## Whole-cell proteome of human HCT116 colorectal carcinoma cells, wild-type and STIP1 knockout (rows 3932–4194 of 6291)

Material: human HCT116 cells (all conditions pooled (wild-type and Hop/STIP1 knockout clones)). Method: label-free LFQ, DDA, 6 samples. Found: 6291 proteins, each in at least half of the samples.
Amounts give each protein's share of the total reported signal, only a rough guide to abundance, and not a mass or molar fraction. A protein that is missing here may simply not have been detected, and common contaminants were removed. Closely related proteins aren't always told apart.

EYA3; 12 ppm
PARVA; 12 ppm
ANK3; 12 ppm
CASP3; 12 ppm
CDCA8; 12 ppm
SMAD2; 12 ppm
YIPF3; 12 ppm
DNTTIP1; 12 ppm
NSUN4; 12 ppm
DUS3L; 12 ppm
RAF1; 12 ppm
TAF5; 12 ppm
ERCC2; 12 ppm
ZNFX1; 12 ppm
TSSC4; 12 ppm
KANK2; 12 ppm
RNASEH2C; 12 ppm
EXOC4; 12 ppm
SMG1; 12 ppm
PEX11B; 12 ppm
LMAN2L; 12 ppm
PACS1; 12 ppm
PRORP; 12 ppm
YIPF6; 12 ppm
GSTT2B/GSTT2; 12 ppm
ARHGAP35; 12 ppm
PDXP; 12 ppm
TDP2; 12 ppm
CD47; 12 ppm
THOC7; 12 ppm
ARMC10; 12 ppm
EXOC3; 12 ppm
HEBP2; 12 ppm
POLG; 12 ppm
CUSTOS; 12 ppm
ERGIC2; 12 ppm
HERC5; 12 ppm
ZKSCAN1; 12 ppm
ATXN3; 12 ppm
GALNS; 12 ppm
GCC2; 12 ppm
CAMSAP2; 12 ppm
POLB; 12 ppm
MVK; 12 ppm
MEAF6; 12 ppm
TMEM161A; 12 ppm
SNRNP27; 12 ppm
MARS2; 12 ppm
TIMM8B; 12 ppm
SLC44A2; 12 ppm
CBX4; 12 ppm
FIS1; 12 ppm
PIGT; 12 ppm
NUF2; 12 ppm
ACAD10; 12 ppm
CDK7; 12 ppm
RBMS2; 12 ppm
CHCHD10; 12 ppm
HERC4; 12 ppm
HIKESHI; 12 ppm
FADS1; 12 ppm
CRACD; 12 ppm
ACY1; 12 ppm
NKAP; 12 ppm
BPHL; 12 ppm
TSPAN14; 12 ppm
SEC14L2; 12 ppm
EGLN1; 12 ppm
CRYBG1; 12 ppm
DNAJC5; 12 ppm
NUBPL; 12 ppm
H2AC21; 12 ppm
TLK2; 12 ppm
RBM4B; 12 ppm
RREB1; 12 ppm
CCNA2; 12 ppm
TTK; 12 ppm
TRIM24; 12 ppm
THNSL1; 12 ppm
NUB1; 11 ppm
MED9; 11 ppm
CHCHD1; 11 ppm
COG4; 11 ppm
ENOSF1; 11 ppm
RANBP6; 11 ppm
TENT4B; 11 ppm
VKORC1L1; 11 ppm
ATG16L1; 11 ppm
SAMD9; 11 ppm
ANAPC2; 11 ppm
ARHGEF18; 11 ppm
MTCL1; 11 ppm
COQ8A; 11 ppm
CHMP2B; 11 ppm
HAX1; 11 ppm
FBXO30; 11 ppm
SAC3D1; 11 ppm
NECAP2; 11 ppm
CIBAR1; 11 ppm
CXXC1; 11 ppm
DPY19L1; 11 ppm
TP53BP2; 11 ppm
ACAP2; 11 ppm
ATG7; 11 ppm
ZNF644; 11 ppm
RPUSD3; 11 ppm
YIPF5; 11 ppm
ZDHHC20; 11 ppm
MYL9; 11 ppm
BBX; 11 ppm
PHF10; 11 ppm
DHX33; 11 ppm
TMEM256; 11 ppm
PARD6B; 11 ppm
TRIT1; 11 ppm
TRMT2A; 11 ppm
IBA57; 11 ppm
EXOC5; 11 ppm
WASF1; 11 ppm
TASOR; 11 ppm
MBD1; 11 ppm
YIPF2; 11 ppm
LAMB2; 11 ppm
TMEM63B; 11 ppm
ATP2B4; 11 ppm
PDRG1; 11 ppm
SMC6; 11 ppm
UBE2G1; 11 ppm
SEPTIN6; 11 ppm
RGPD3/RGPD4; 11 ppm
EIF2AK4; 11 ppm
CNOT11; 11 ppm
MED27; 11 ppm
SYNRG; 11 ppm
PEF1; 11 ppm
HMGCL; 11 ppm
DHX57; 11 ppm
BRAP; 11 ppm
UFSP2; 11 ppm
MECP2; 11 ppm
SLC27A1; 11 ppm
PDZD8; 11 ppm
LYPLAL1; 11 ppm
TMEM201; 11 ppm
C1D; 11 ppm
AVL9; 11 ppm
PIBF1; 11 ppm
HOOK3; 11 ppm
NUDT1; 11 ppm
MED10; 11 ppm
HEATR3; 11 ppm
EED; 11 ppm
SDR39U1; 11 ppm
DCTN6; 11 ppm
CHEK1; 11 ppm
PPP2R5E; 11 ppm
ZBTB20; 11 ppm
PTPMT1; 11 ppm
NAA38; 11 ppm
STX10; 11 ppm
MYO19; 11 ppm
KIF1C; 11 ppm
WBP4; 11 ppm
POLR3D; 11 ppm
FOXC1; 11 ppm
CAMK1; 11 ppm
FHL3; 11 ppm
UGGT2; 11 ppm
TTI2; 11 ppm
TOMM20; 11 ppm
VARS2; 11 ppm
MRFAP1; 11 ppm
ANAPC5; 11 ppm
UBE2B; 11 ppm
KIF15; 11 ppm
PALM; 11 ppm
ZWILCH; 11 ppm
CAMSAP1; 11 ppm
FPGS; 11 ppm
RPAIN; 11 ppm
FBXO3; 11 ppm
CSPP1; 11 ppm
ETNK1; 11 ppm
ZNF460; 11 ppm
BUD13; 11 ppm
ATPAF2; 11 ppm
GPRIN1; 11 ppm
ZNF830; 11 ppm
VPS36; 11 ppm
MGMT; 11 ppm
CHURC1-FNTB; 11 ppm
MYO5A; 11 ppm
FAM83D; 11 ppm
CERS6; 11 ppm
ARMCX3; 11 ppm
UPF3B; 10 ppm
CAPN7; 10 ppm
KATNB1; 10 ppm
CTU1; 10 ppm
BOLA1; 10 ppm
TXNDC15; 10 ppm
NFYC; 10 ppm
EIF4ENIF1; 10 ppm
TEP1; 10 ppm
SIPA1L1; 10 ppm
MMAB; 10 ppm
TP53I3; 10 ppm
RXRB; 10 ppm
UBXN6; 10 ppm
LANCL2; 10 ppm
DHRS1; 10 ppm
AKAP11; 10 ppm
MAPKAP1; 10 ppm
CLASRP; 10 ppm
DNAJC10; 10 ppm
VMA22; 10 ppm
MRPS15; 10 ppm
FBXO22; 10 ppm
INPP5F; 10 ppm
PISD; 10 ppm
TUT1; 10 ppm
CIAO2A; 10 ppm
ESPN; 10 ppm
SERPINE2; 10 ppm
PCCA; 10 ppm
BAD; 10 ppm
EXOC6B; 10 ppm
TOR1B; 10 ppm
STAM2; 10 ppm
SMC5; 10 ppm
LENG8; 10 ppm
ZC2HC1A; 10 ppm
DOCK9; 10 ppm
VPS53; 10 ppm
PARS2; 10 ppm
MSTO1; 10 ppm
BMP2K; 10 ppm
SPINDOC; 10 ppm
TAB2; 10 ppm
CDS2; 10 ppm
RBM38/RBM24; 10 ppm
COMMD4; 10 ppm
GPAT3; 10 ppm
SNX4; 10 ppm
HAUS7; 10 ppm
WIPI2; 10 ppm
EMC10; 10 ppm
VPS52; 10 ppm
GCC1; 10 ppm
NAT14; 10 ppm
ANKRD11; 9.9 ppm
ABR; 9.9 ppm
ASDURF; 9.9 ppm
AFTPH; 9.9 ppm
WDR73; 9.9 ppm
GOPC; 9.9 ppm
ACAA2; 9.9 ppm
CEP43; 9.9 ppm
CANT1; 9.9 ppm
HSPE1-MOB4; 9.9 ppm
STING1; 9.8 ppm
DFFB; 9.8 ppm
ZFYVE16; 9.8 ppm